PCDH1 (Protocadherin 1), Macaca fascicularis [A0A2K5VA22]

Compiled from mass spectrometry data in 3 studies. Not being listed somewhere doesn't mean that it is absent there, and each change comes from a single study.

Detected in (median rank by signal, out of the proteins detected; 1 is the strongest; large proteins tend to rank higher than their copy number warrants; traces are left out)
cerebrospinal fluid	no. 410 of 640 (1 study)
cerebral cortex	no. 1400 of 5300 (1 study)
spinal cord	no. 3300 of 5200 (1 study)

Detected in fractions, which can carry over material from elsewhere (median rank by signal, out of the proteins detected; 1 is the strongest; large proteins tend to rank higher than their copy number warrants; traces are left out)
cerebral cortex, synaptosomes	no. 1100 of 7900 (1 study)